Title: At3g15360 (Thioredoxin M4, chloroplastic) in Arabidopsis thaliana

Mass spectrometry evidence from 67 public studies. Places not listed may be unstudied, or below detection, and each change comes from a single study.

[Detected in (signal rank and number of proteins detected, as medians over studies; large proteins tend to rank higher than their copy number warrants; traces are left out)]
  leaf | no. 220 of 2500 (15 studies, middle half 140 to 390)
  rosette | no. 310 of 3100 (4 studies, 210 to 1100)
  shoot | no. 400 of 4100 (6 studies, 130 to 2900)
  seedling | no. 440 of 3900 (20 studies, middle half 330 to 860)
  seedling (Arabidopsis thaliana with Actinacidiphila cocklensis) | no. 360 of 2400 (1 study)
  leaf epidermis (Arabidopsis thaliana with Fusarium graminearum) | no. 460 of 3600 (1 study)
  leaf epidermis | no. 570 of 3700 (1 study)
  seedling (Arabidopsis thaliana with Actinacidiphila bryophytorum) | no. 460 of 2400 (1 study)
  whole plant | no. 670 of 4600 (5 studies, 52 to 1200)
  cultured cells | no. 1600 of 2800 (1 study)
  dry seed | no. 1700 of 2800 (1 study)
  cell suspension culture | no. 3100 of 4800 (1 study)
  seed | no. 4500 of 7800 (1 study)

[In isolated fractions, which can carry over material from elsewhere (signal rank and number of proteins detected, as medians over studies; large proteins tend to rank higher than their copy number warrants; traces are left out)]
  seedling, heat-stable proteome | no. 69 of 650 (1 study)
  leaf, soluble fraction | no. 120 of 2000 (2 studies, 100 to 150)
  leaf apoplast, apoplastic fluid (Arabidopsis thaliana with Albugo laibachii) | no. 120 of 2000 (1 study)
  rosette, apoplast | no. 87 of 820 (1 study)
  leaf apoplast, apoplastic fluid (Arabidopsis thaliana with Albugo candida) | no. 170 of 2000 (1 study)
  leaf apoplast, apoplastic fluid | no. 140 of 1400 (2 studies, 130 to 150)
  shoot, thylakoids | no. 220 of 2600 (1 study)
  leaf, apoplastic fluid | no. 180 of 1300 (1 study)
  chloroplasts | no. 280 of 2000 (2 studies, 70 to 480)
  leaf, thylakoid membranes | no. 260 of 1600 (2 studies, 230 to 300)
  leaf, membranes | no. 710 of 2600 (1 study)
  seed, monosomes | no. 1700 of 5900 (1 study)

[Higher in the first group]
  seeds of Arabidopsis thaliana Col-0 | 72 h vs 48 h after imbibition | 6.2-fold (n=3)
  seeds of Arabidopsis thaliana accession Cvi-0 vs seeds of Arabidopsis thaliana accession Col-0 | Cvi-0 vs Col-0, imbibed seeds, polysomal fraction | 3.5-fold (n=3)
  whole seedlings of Arabidopsis thaliana Col-0 grown 3 days in the dark | 24 h white light vs 0 h (etiolated) | 2.9-fold (n=3)
  whole seedlings of Arabidopsis thaliana Col-0 grown 3 days in the dark | 48 h white light vs 0 h (etiolated) | 4.8-fold (n=3)
  whole seedlings of Arabidopsis thaliana Col-0 grown 3 days in the dark | 72 h white light vs 0 h (etiolated) | 5.9-fold (n=3)
  whole seedlings of Arabidopsis thaliana Col-0 grown 3 days in the dark | 96 h white light vs 0 h (etiolated) | 5.4-fold (n=3)
  Arabidopsis thaliana cell suspension cultures | light-grown vs dark-grown | 2.7-fold (n=4)

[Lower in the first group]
  rosette leaves of Arabidopsis thaliana Col-0 plants | combined high light and chilling stress (72 h) vs control conditions, in Col-0 | 1.7-fold (n=3)
  leaves of mature rosette of Arabidopsis thaliana | ciaf1-1 mutant vs wild type Col-0 | 1.3-fold (n=2)
  apoplastic cell wall-associated proteins extracted with CaCl2 from rosettes of Arabidopsis thaliana accession Col-0 | cold acclimation vs non-acclimated | 1.8-fold (n=4)
  seedlings of Arabidopsis thaliana Col-0 | gun1-101 clpc1 double mutant (20 days) vs wild type (11 days) | 1.6-fold (n=3)
  3-day-old Arabidopsis thaliana seedlings | bpg2 mutant with heterozygous uS10c deletion vs wild type | 1.9-fold (n=3)
  rof1 rof2 double mutant Arabidopsis thaliana seedlings vs wild-type Arabidopsis thaliana seedlings | rof1 rof2 double mutant vs wild type, both at 22 °C | 1.7-fold (n=3)
  6-day-old Arabidopsis thaliana Col-0 seedlings | lincomycin vs untreated, in Col-0 | 11-fold (n=3)
  6-day-old Arabidopsis thaliana gun1-102 mutant seedlings | lincomycin vs untreated, in gun1-102 mutant | 7.9-fold (n=3)
  whole Arabidopsis thaliana plants | var1-1 mutant vs wild type, under cold stress at 12 °C | 1.7-fold (n=3)
  shoots of 14-day-old Arabidopsis thaliana seedlings grown on MS Gelzan plates | proUBQ10::sfGFP-MfnG (OMY-producing) vs wild type | 1.9-fold (n=3)
  Arabidopsis thaliana Col-0 plants | nitrogen starvation vs control with nitrogen | 2-fold (n=4)
  Arabidopsis thaliana plants | carbon starvation vs control with carbon, in atg5 knockout | 1.8-fold (n=4)
  Arabidopsis thaliana plants | nitrogen starvation vs control with nitrogen, in atg5 knockout | 3-fold (n=4)
  Arabidopsis thaliana plants | carbon starvation vs control with carbon, in atg7 knockout | 1.6-fold (n=4); this study has 3 more such comparisons